## Homo sapiens DDOST Dolichyl-diphosphooligosaccharide--protein glycosyltransferase 48 kDa subunit (entries 1 to 241 of 1208)

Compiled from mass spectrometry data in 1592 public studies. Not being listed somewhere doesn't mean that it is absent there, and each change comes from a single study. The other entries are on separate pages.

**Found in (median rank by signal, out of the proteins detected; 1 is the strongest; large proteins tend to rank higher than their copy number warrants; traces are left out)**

* bile duct; #40 of 4600 (1 study)
* NUGC-4 cells; #43 of 2300 (1 study)
* exocrine pancreas; #69 of 5800 (2 studies, 52 to 86)
* SCaBER cells; #77 of 5400 (1 study)
* patient-derived tumoroids; #97 of 6600 (1 study)
* MKN45 cells; #59 of 2400 (1 study)
* PEO1 cells; #95 of 6300 (1 study)
* iPSC-derived endothelial cells; #100 of 6700 (1 study)
* SW1463 cells; #150 of 8600 (1 study)
* H441 cells; #140 of 7600 (3 studies, 120 to 210)
* HFE145 cells; #84 of 2400 (1 study)
* NCI-H660 cells; #170 of 9500 (1 study)
* intestinal organoid monolayers (Homo sapiens with microbial community); #140 of 6300 (1 study)
* hTERT-BJ-5ta fibroblasts; #87 of 2300 (1 study)
* fibroblasts; #140 of 5700 (6 studies, 92 to 1900)
* iPSC-derived neural stem cells (Homo sapiens with Dengue virus); #72 of 1500 (1 study)
* OV231 cells; #160 of 7200 (1 study)
* KURAMOCHI cells; #130 of 5100 (1 study)
* iPSC-derived neural stem cells; #73 of 1500 (1 study)
* iPSC-derived neural stem cells (Homo sapiens with Zika virus); #73 of 1500 (1 study)
* HMC3 cells; #170 of 8100 (2 studies, 82 to 260)
* Huh7 cells (Homo sapiens with SARS coronavirus); #160 of 6500 (1 study)
* PSN1 cells; #200 of 8900 (1 study)
* hepatic stellate cells; #170 of 6400 (1 study)
* gingival epithelial cells; #72 of 1100 (1 study)
* low-grade serous ovarian cancer cells; #120 of 3400 (1 study)
* cardiac endothelial cells; #200 of 8400 (1 study)
* proximal tubular epithelial cells; #180 of 6400 (1 study)
* JHOC-5 cells; #180 of 6900 (2 studies, 140 to 220)
* CD4+ CAR-T cells; #160 of 5100 (1 study)
* placenta barrier model; #190 of 7000 (1 study)
* RH36 cells; #150 of 4300 (1 study)
* cultured adipocytes; #180 of 6000 (1 study)
* endothelial colony forming cells; #220 of 8300 (1 study)
* LX-2 cells; #200 of 7300 (2 studies, 180 to 230)
* iPSC-derived astrocytes; #200 of 6800 (4 studies, 64 to 430)
* RD cells; #210 of 7700 (2 studies, 150 to 280)
* 3D bone model; #140 of 3300 (1 study)
* jejunal enteroids; #200 of 6700 (1 study)
* neural stem cells; #220 of 8400 (2 studies, 200 to 240)
* bone marrow stromal stem cells; #150 of 3700 (1 study)
* IGROV1 cells; #180 of 5200 (1 study)
* blood outgrowth endothelial cells; #230 of 8300 (1 study)
* pancreatic islets; #170 of 4700 (3 studies, 110 to 670)
* iPSC-derived cardiac cells; #210 of 6800 (1 study)
* CD8+ CAR-T cells; #210 of 6400 (1 study)
* H4 cells; #190 of 5100 (1 study)
* cultured cancer cells; #250 of 8300 (1 study)
* SCC-25 cells; #160 of 3300 (1 study)
* IMR-90 cells; #240 of 7500 (1 study)
* liver endothelial cells; #260 of 8400 (1 study)
* Flp-In T-REx 293 cells; #260 of 8300 (1 study)
* HSMM-C3 cells; #180 of 4100 (1 study)
* iPSC-derived cardioids; #190 of 4600 (1 study)
* HMy2.C1R cells; #260 of 7700 (1 study)
* brain endothelial cells; #270 of 8500 (1 study)
* glioma stem cells; #250 of 7000 (3 studies, 140 to 560)
* rectal cancer; #190 of 4000 (1 study)
* induced hepatocytes; #230 of 5900 (1 study)
* maternal-fetal contact region; #100 of 1200 (1 study)
* AGS cells; #220 of 5300 (3 studies, 180 to 280)
* trophectoderm-like cells; #280 of 8600 (1 study)
* HFF-1 cells (Homo sapiens with Human betaherpesvirus 5); #220 of 5100 (1 study)
* primary hepatocytes; #210 of 4900 (3 studies, 200 to 390)
* HSC-6 cells; #170 of 3200 (1 study)
* cardiac fibroblasts; #170 of 3200 (2 studies, 170 to 180)
* kidney endothelial cells; #280 of 8500 (1 study)
* CHLA-266 cells; #160 of 2700 (1 study)
* KM12SM cells; #250 of 6700 (1 study)
* pancreas; #190 of 3600 (6 studies, 26 to 270)
* HepAD38 cells; #210 of 4400 (1 study)
* MEG-01 cells; #270 of 7300 (2 studies, 200 to 330)
* cardiac microtissue; #180 of 3300 (1 study)
* SU.86.86 cells; #280 of 7900 (1 study)
* 1321N1 cells; #320 of 11000 (1 study)
* NCH82 cells; #160 of 2600 (1 study)
* medulloblastoma tumor; #280 of 8300 (1 study)
* ME-1 cells; #240 of 5800 (1 study)
* Calu-3 cells; #280 of 7400 (2 studies, 240 to 320)
* lung endothelial cells; #300 of 8500 (1 study)
* cortical plate; #160 of 2600 (1 study)
* NIH:OVCAR-3 cells; #230 of 4900 (1 study)
* CaOV3 cells; #230 of 5000 (1 study)
* peripheral blood AML blasts; #240 of 5500 (1 study)
* limbal epithelial stem cells; #210 of 4100 (1 study)
* astrocytes; #210 of 4000 (3 studies, 150 to 300)
* bladder cancer cell lines; #230 of 4900 (1 study)
* peripheral blood leukemia cells; #250 of 5600 (3 studies, 240 to 280)
* H460 cells; #230 of 4800 (2 studies, 170 to 290)
* HepG2 cells; #260 of 5800 (21 studies, middle half 160 to 480)
* OMM2.5 cells; #200 of 3400 (1 study)
* granulosa cells; #210 of 4000 (4 studies, 180 to 430)
* liver sinusoidal endothelial cells; #280 of 6800 (1 study)
* QBI-293 cells; #280 of 7000 (1 study)
* amniotic fluid cells; #180 of 2700 (1 study)
* SF188 cells; #180 of 2800 (1 study)
* TT cells; #310 of 8100 (1 study)
* metastatic pancreatic ductal adenocarcinoma tumor; #280 of 7000 (1 study)
* iPSC-derived midbrain progenitor cells; #280 of 6700 (1 study)
* brain microvascular endothelial cells; #240 of 4900 (5 studies, 200 to 420)
* WM239A cells; #290 of 7200 (1 study)
* neuroepithelial stem cells; #200 of 3200 (1 study)
* colorectal adenoma; #250 of 5200 (2 studies, 230 to 270)
* HBLAK cells; #170 of 2400 (1 study)
* Huh7 cells; #280 of 6500 (14 studies, middle half 210 to 470)
* skin tumor; #210 of 3500 (2 studies, 130 to 290)
* pancreatic cancer cells; #280 of 6300 (3 studies, 110 to 1400)
* EA.hy926 cells; #310 of 7900 (2 studies, 250 to 380)
* KM12C cells; #290 of 6800 (1 study)
* ES-2 cells; #250 of 4800 (1 study)
* CuFi-5 cells; #220 of 3700 (1 study)
* 1411H cells; #160 of 2100 (1 study)
* RPMI-8226 cells; #260 of 4900 (3 studies, 240 to 910)
* olfactory neuroepithelial cells; #200 of 2900 (1 study)
* valve interstitial cells; #320 of 7600 (1 study)
* cholangiocytes; #320 of 7500 (1 study)
* induced pluripotent stem cells; #310 of 7000 (20 studies, middle half 270 to 730)
* Mono-Mac-6 cells; #290 of 6000 (1 study)
* pelvis; #280 of 5400 (1 study)
* astrocytes (Homo sapiens with Severe acute respiratory syndrome coronavirus 2); #280 of 5600 (1 study)
* OE19 cells; #220 of 3200 (1 study)
* MM6 cells; #300 of 5900 (1 study)
* monocytes (Homo sapiens with Zika virus); #210 of 2800 (1 study)
* LS180 cells; #400 of 11000 (1 study)
* endometrial organoids; #130 of 1100 (1 study)
* CD8+ T cell clones; #210 of 2800 (1 study)
* Tig120 fibroblasts; #230 of 3500 (1 study)
* chorionic villi; #130 of 1100 (2 studies, 120 to 150)
* astrocytes (Homo sapiens with Human immunodeficiency virus 1 with Severe acute respiratory syndrome coronavirus 2); #300 of 5600 (1 study)
* bone marrow plasma cells; #280 of 4900 (2 studies, 250 to 310)
* differentiated neurons; #220 of 3200 (1 study)
* myospheres; #200 of 2500 (1 study)
* GAMG cells; #330 of 7000 (2 studies, 290 to 380)
* Hs 578T cells; #300 of 5800 (1 study)
* liver metastasis; #340 of 7000 (1 study)
* LN-229 cells; #180 of 2000 (2 studies, 110 to 250)
* Huh7 cells (Homo sapiens with Dengue virus); #170 of 1800 (1 study)
* OECM-1 cells; #330 of 6700 (1 study)
* dermal fibroblasts; #300 of 5300 (10 studies, middle half 270 to 420)
* aortic endothelial cells; #320 of 6100 (2 studies, 280 to 360)
* SK-MEL-28 cells; #340 of 7000 (2 studies, 250 to 440)
* MDA-MB-415 cells; #260 of 4000 (1 study)
* Calu-3 cells (Homo sapiens with Severe acute respiratory syndrome coronavirus 2); #360 of 7400 (4 studies, 310 to 1300)
* adrenal gland; #330 of 6300 (3 studies, 150 to 410)
* SaOS-2 cells; #300 of 5400 (2 studies, 240 to 380)
* pericytes; #340 of 6500 (1 study)
* MNT-1 cells; #320 of 5800 (2 studies, 160 to 480)
* craniopharyngioma; #250 of 3600 (1 study)
* HT-29 cells; #360 of 7100 (6 studies, 130 to 2100)
* RCC4 cells; #340 of 6300 (1 study)
* LNCaP AI cells; #350 of 6700 (1 study)
* embryo; #150 of 1200 (1 study)
* pluripotent stem cells; #320 of 5600 (1 study)
* temporal artery; #270 of 4200 (1 study)
* AML cells; #320 of 5800 (4 studies, 41 to 1500)
* N/TERT-1 keratinocytes; #350 of 6900 (1 study)
* articular chondrocytes; #270 of 4000 (2 studies, 150 to 390)
* HFF-1 cells; #290 of 4700 (4 studies, 270 to 360)
* EGI-1 cells; #330 of 5800 (1 study)
* THP-1 cells; #290 of 4400 (20 studies, middle half 250 to 470)
* MV4-11 cells; #340 of 6300 (6 studies, 100 to 1500)
* OMM2.3 cells; #250 of 3300 (1 study)
* NT2 cells; #340 of 6100 (2 studies, 280 to 400)
* lentoid bodies; #400 of 8700 (1 study)
* CHP-212 cells; #190 of 1900 (1 study)
* skull; #280 of 4200 (2 studies)
* intestinal epithelial cell monolayers; #320 of 5500 (1 study)
* AC16 cells; #350 of 6500 (2 studies, 240 to 460)
* enteroids; #350 of 6300 (1 study)
* HL-60 cells; #270 of 3800 (5 studies, 180 to 1200)
* PLB-985 cells; #340 of 5900 (1 study)
* Huh7 cells (Homo sapiens with MERS coronavirus); #370 of 6900 (1 study)
* colon goblet cells; #370 of 6800 (1 study)
* keratinocytes; #290 of 4100 (6 studies, 110 to 1000)
* MKL-1 cells (Homo sapiens with Merkel cell polyomavirus); #280 of 3900 (1 study)
* tumor pericytes; #340 of 5600 (1 study)
* H1299 cells; #390 of 7300 (3 studies, 180 to 650)
* SK-MEL-2 cells; #370 of 6600 (1 study)
* Huh-7 Lunet cells; #240 of 2700 (1 study)
* organotypic epidermis; #370 of 6700 (1 study)
* medulloblastoma; #400 of 7700 (2 studies, 270 to 530)
* thyroid gland; #290 of 4000 (3 studies, 210 to 490)
* LPS141 cells; #370 of 6600 (1 study)
* skin fibroblasts; #280 of 3800 (9 studies, middle half 190 to 710)
* trophectoderm stem cells; #250 of 3000 (1 study)
* NCI-H23 cells; #340 of 5400 (2 studies, 240 to 450)
* A673 cells; #360 of 5900 (2 studies, 340 to 380)
* OVSAHO cells; #330 of 5000 (1 study)
* HEK293A cells; #310 of 4400 (1 study)
* SET-2 cells; #360 of 5900 (1 study)
* pancreatic β-like cell spheroids; #230 of 2400 (1 study)
* vertebra; #360 of 5700 (1 study)
* exocrine pancreas parenchyma; #230 of 2500 (1 study)
* prostate cancer cells; #320 of 4500 (4 studies, 200 to 820)
* PL-21 cells; #360 of 5700 (1 study)
* iPSC-derived podocytes; #280 of 3400 (1 study)
* acute myeloid leukemia cells; #310 of 4300 (1 study)
* NB4 cells; #340 of 4900 (2 studies, 280 to 390)
* T-REx-293 cells; #400 of 7100 (2 studies, 370 to 440)
* A375R cells; #360 of 5600 (1 study)
* placental villi (Homo sapiens with Zika virus); #270 of 3200 (1 study)
* CD34+ bone marrow cells; #310 of 4100 (1 study)
* H1975 cells; #260 of 3000 (1 study)
* breast tumor; #280 of 3200 (9 studies, middle half 260 to 490)
* HT-1080 cells; #340 of 5000 (5 studies, 310 to 520)
* MM.1S cells; #370 of 5600 (8 studies, middle half 190 to 1000)
* PNT1A cells; #360 of 5300 (1 study)
* U251 cells; #360 of 5400 (3 studies, 260 to 380)
* iPSC-derived midbrain dopaminergic neurons; #410 of 6800 (2 studies, 270 to 540)
* gastric tumor tissue; #190 of 1500 (1 study)
* macrophages; #300 of 3600 (2 studies, 210 to 390)
* hCMEC/D3 cells; #370 of 5500 (2 studies, 140 to 600)
* placental villi; #280 of 3200 (1 study)
* Caki-1 cells; #230 of 2200 (3 studies, 210 to 940)
* OVCAR-3 cells; #430 of 7300 (3 studies, 140 to 470)
* HFF-1 cells (Homo sapiens with Monkeypox virus); #280 of 3000 (1 study)
* monocyte-derived macrophages; #310 of 3900 (10 studies, middle half 210 to 400)
* UPMM2 cells; #270 of 3000 (1 study)
* ML-2 cells; #380 of 5800 (1 study)
* jejunal enterocytes; #390 of 6200 (1 study)
* WI-38 cells; #250 of 2500 (1 study)
* ventricular zone; #260 of 2600 (1 study)
* glioblastoma stem cells; #270 of 2900 (2 studies, 130 to 420)
* MCF7-TR cells; #280 of 3100 (1 study)
* HUVEC; #390 of 6000 (7 studies, 130 to 700)
* SW480 cells; #410 of 6500 (9 studies, middle half 330 to 570)
* VM-Cub-1 cells; #250 of 2400 (1 study)
* BT12 cells; #250 of 2400 (1 study)
* jejunal mucosa; #410 of 6400 (1 study)
* occipital artery; #330 of 4200 (1 study)
* iPSC-derived skeletal muscle cells; #180 of 1200 (1 study)
* BT-20 cells; #400 of 6000 (2 studies, 320 to 480)
* vertebra bone marrow; #380 of 5400 (1 study)
* cytotrophoblast progenitor cells; #280 of 2900 (1 study)
* hepatocyte-like cells; #300 of 3300 (1 study)
* KG-1a cells; #400 of 6000 (1 study)
* liver spheroids; #320 of 3700 (2 studies, 250 to 380)
* Huh7 cells (Homo sapiens with Poliovirus); #220 of 1800 (1 study)
* KG-1 cells; #410 of 6000 (1 study)
* mature scar; #200 of 1400 (1 study)
* UT-7 cells; #400 of 5900 (1 study)